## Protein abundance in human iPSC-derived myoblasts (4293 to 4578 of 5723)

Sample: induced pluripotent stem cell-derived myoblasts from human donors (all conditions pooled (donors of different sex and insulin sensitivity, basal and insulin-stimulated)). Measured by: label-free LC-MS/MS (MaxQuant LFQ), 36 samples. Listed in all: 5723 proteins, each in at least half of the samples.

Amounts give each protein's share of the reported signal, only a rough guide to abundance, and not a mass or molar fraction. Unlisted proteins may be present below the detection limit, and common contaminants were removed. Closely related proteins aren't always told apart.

TRAM2: 9.7 ppm; CHMP3: 9.7 ppm; PEX5: 9.7 ppm; APOBEC3C: 9.7 ppm; TTC27: 9.7 ppm; STBD1: 9.6 ppm; MAPKAPK3: 9.6 ppm; NOTCH3: 9.6 ppm; CNOT7: 9.6 ppm; N4BP1: 9.6 ppm; SDC4: 9.6 ppm; TTF2: 9.6 ppm; SELENOF: 9.6 ppm; C8orf33: 9.6 ppm; EXOSC9: 9.6 ppm; TUT7: 9.5 ppm.
WIPF2: 9.5 ppm; MGME1: 9.5 ppm; ALG8: 9.5 ppm; DDX51: 9.5 ppm; PTGR2: 9.5 ppm; NDUFS7: 9.5 ppm; DMAP1: 9.5 ppm; AVL9: 9.5 ppm; LRRC8A: 9.5 ppm; BAIAP2L1: 9.5 ppm; OS9: 9.5 ppm; CDKN2A/CDKN2B: 9.5 ppm; POLR2I: 9.5 ppm; DTX3L: 9.5 ppm; HLTF: 9.5 ppm; RANBP9: 9.4 ppm.
CDIPT: 9.4 ppm; SPP1: 9.4 ppm; SENP7: 9.4 ppm; ZEB2: 9.4 ppm; MSRB3: 9.4 ppm; INTS7: 9.4 ppm; CAMK1: 9.4 ppm; CRYL1: 9.4 ppm; ORC2: 9.4 ppm; SMG6: 9.4 ppm; ZMYND8: 9.4 ppm; VPS52: 9.4 ppm; COX7A2L: 9.4 ppm; EXOC3L2: 9.4 ppm; SGTB: 9.4 ppm; HPS3: 9.4 ppm.
PYM1: 9.4 ppm; C3orf38: 9.4 ppm; CST3: 9.4 ppm; PGM2L1: 9.3 ppm; CCDC86: 9.3 ppm; CHD1: 9.3 ppm; TRIM65: 9.3 ppm; CPT1A: 9.3 ppm; MED9: 9.3 ppm; RPS6KB2: 9.3 ppm; TMEM11: 9.3 ppm; GLE1: 9.3 ppm; DAAM1: 9.3 ppm; JMJD6: 9.3 ppm; GGA3: 9.3 ppm; TOR4A: 9.3 ppm.
CGN: 9.3 ppm; MRM3: 9.2 ppm; DCP2: 9.2 ppm; RALBP1: 9.2 ppm; ZFYVE16: 9.2 ppm; PTPRF: 9.2 ppm; GRID2: 9.2 ppm; ADAMTS12: 9.2 ppm; ARID3B: 9.2 ppm; POM121C/POM121B: 9.2 ppm; NOL8: 9.2 ppm; PURA: 9.2 ppm; MGLL: 9.2 ppm; ACOX3: 9.2 ppm; GINS3: 9.2 ppm; ERI3: 9.2 ppm.
MSMO1: 9.2 ppm; NFKBIE: 9.1 ppm; RNASEH2A: 9.1 ppm; LMO7: 9.1 ppm; TAP2: 9.1 ppm; TFB2M: 9.1 ppm; PHF10: 9.1 ppm; PTDSS1: 9.1 ppm; SBF1: 9.1 ppm; STX16: 9.1 ppm; GCC1: 9.1 ppm; HDDC3: 9.1 ppm; ROBO1: 9.1 ppm; KRI1: 9.1 ppm; TMSB15A/TMSB15B: 9.1 ppm; FOXK2: 9.1 ppm.
UPP1: 9.1 ppm; C12orf57: 9.1 ppm; TRAPPC1: 9.1 ppm; ZNF574: 9.1 ppm; TCF12: 9.1 ppm; CUSTOS: 9 ppm; FDX2: 9 ppm; VLDLR: 9 ppm; LYN: 9 ppm; TPBG: 9 ppm; MEF2C/MEF2A: 9 ppm; PIKFYVE: 9 ppm; NFYC: 9 ppm; MICU2: 9 ppm; TAMM41: 9 ppm; SPATA20: 9 ppm.
ALAD: 9 ppm; CNOT6L: 9 ppm; TMEM131: 8.9 ppm; HSD17B7: 8.9 ppm; SH3BP5L: 8.9 ppm; RTN4IP1: 8.9 ppm; LRATD2: 8.9 ppm; ECD: 8.9 ppm; RAB11FIP1: 8.9 ppm; TRMT11: 8.9 ppm; RMND5A: 8.9 ppm; POU2F2: 8.9 ppm; RANGRF: 8.9 ppm; PIP4K2B: 8.9 ppm; NLE1: 8.9 ppm; B4GALT1: 8.9 ppm.
POLG: 8.9 ppm; FLRT2: 8.9 ppm; AGPAT3: 8.8 ppm; CEP41: 8.8 ppm; WARS2: 8.8 ppm; ARHGEF17: 8.8 ppm; RABL2B/RABL2A: 8.8 ppm; RABIF: 8.8 ppm; TUBA4A: 8.8 ppm; HAX1: 8.8 ppm; NDUFA7: 8.8 ppm; PPP1R13L: 8.8 ppm; TERF2: 8.8 ppm; RAB2B: 8.8 ppm; MPP1: 8.8 ppm; DNAJB2: 8.8 ppm.
FBXO30: 8.8 ppm; CTBS: 8.8 ppm; NBEA: 8.7 ppm; VAMP7: 8.7 ppm; PTPRK: 8.7 ppm; INPP4B: 8.7 ppm; PTPN2: 8.7 ppm; MAP7D3: 8.7 ppm; MAMDC2: 8.7 ppm; BLOC1S4: 8.7 ppm; RBM19: 8.7 ppm; NCS1: 8.7 ppm; RARS2: 8.7 ppm; RUFY3: 8.7 ppm; CASP2: 8.7 ppm; ATAD2: 8.7 ppm.
AFG2B: 8.7 ppm; IKBKB: 8.6 ppm; WDR74: 8.6 ppm; UXS1: 8.6 ppm; SOWAHC: 8.6 ppm; NAT14: 8.6 ppm; MED28: 8.6 ppm; PLD1: 8.6 ppm; SCAF1: 8.6 ppm; FYCO1: 8.6 ppm; RPL22L1: 8.6 ppm; KHNYN: 8.6 ppm; TTL: 8.6 ppm; ERF: 8.6 ppm; ZNF148: 8.6 ppm; SEC14L2: 8.5 ppm.
NGLY1: 8.5 ppm; RAB23: 8.5 ppm; NADSYN1: 8.5 ppm; SDHC: 8.5 ppm; USP28: 8.5 ppm; TIMP3: 8.5 ppm; MED8: 8.5 ppm; ECM1: 8.5 ppm; POLD2: 8.5 ppm; IFT81: 8.5 ppm; ITM2B: 8.5 ppm; TMF1: 8.5 ppm; CMTM3: 8.5 ppm; INTS6: 8.5 ppm; ELP3: 8.4 ppm; CEP43: 8.4 ppm.
PATL1: 8.4 ppm; TUBGCP4: 8.4 ppm; TAF7: 8.4 ppm; KIAA1671: 8.4 ppm; ICMT: 8.4 ppm; NSUN4: 8.4 ppm; TPD52L1: 8.4 ppm; IER3IP1: 8.4 ppm; EXOSC8: 8.4 ppm; SPR: 8.4 ppm; NME6: 8.4 ppm; CLDN11: 8.4 ppm; IRS2: 8.4 ppm; DOCK5: 8.4 ppm; RBPJ: 8.4 ppm; CRACD: 8.4 ppm.
ALKBH5: 8.4 ppm; XXYLT1: 8.4 ppm; SPTLC2: 8.4 ppm; AMDHD2: 8.3 ppm; MLST8: 8.3 ppm; BAZ2A: 8.3 ppm; NDE1: 8.3 ppm; GNG2: 8.3 ppm; CCN1: 8.3 ppm; TMPPE: 8.3 ppm; QSOX2: 8.3 ppm; PHF14: 8.3 ppm; RNF31: 8.3 ppm; CDK9: 8.3 ppm; NFKBIB: 8.3 ppm; RNASET2: 8.3 ppm.
TUSC3: 8.3 ppm; TFAP2A: 8.3 ppm; INTS5: 8.3 ppm; PRSS23: 8.3 ppm; ZZEF1: 8.3 ppm; PTPMT1: 8.3 ppm; HAUS1: 8.3 ppm; CTHRC1: 8.3 ppm; TRABD: 8.2 ppm; DHX37: 8.2 ppm; EPB41L1: 8.2 ppm; ERI1: 8.2 ppm; NOM1: 8.2 ppm; GTF3C3: 8.2 ppm; AIF1L: 8.2 ppm; CDH3: 8.2 ppm.
AKAP1: 8.2 ppm; TMEM126A: 8.2 ppm; DCX: 8.2 ppm; SEPTIN6: 8.2 ppm; CKAP2: 8.2 ppm; CPNE2: 8.2 ppm; TNFAIP8: 8.2 ppm; DGCR8: 8.2 ppm; TMEM106B: 8.2 ppm; ATP6V0A2: 8.2 ppm; FADS3: 8.2 ppm; UBR2: 8.2 ppm; FSD1: 8.1 ppm; TIMM8B: 8.1 ppm; SPPL2A: 8.1 ppm; RDH13: 8.1 ppm.
STX8: 8.1 ppm; HDHD3: 8.1 ppm; MAPK7: 8.1 ppm; NSD2: 8.1 ppm; MSH3: 8.1 ppm; NUDT16L1: 8.1 ppm; CHKB: 8.1 ppm; TRIM26: 8.1 ppm; SPAG5: 8.1 ppm; TACSTD2: 8.1 ppm; HSPB6: 8.1 ppm; KLHL22: 8.1 ppm; IFT22: 8.1 ppm; ERCC4: 8 ppm; PPP2R5A: 8 ppm; CSNK1G2: 8 ppm.
UEVLD: 8 ppm; MORC3: 8 ppm; CCDC88C: 8 ppm; COL3A1: 8 ppm; C1GALT1: 8 ppm; PTEN: 8 ppm; PDXP: 8 ppm; CDC40: 8 ppm; PIP5K1C: 8 ppm; EPN2: 8 ppm; MLKL: 8 ppm; ATF2: 8 ppm; CDK16: 7.9 ppm; KIRREL1: 7.9 ppm.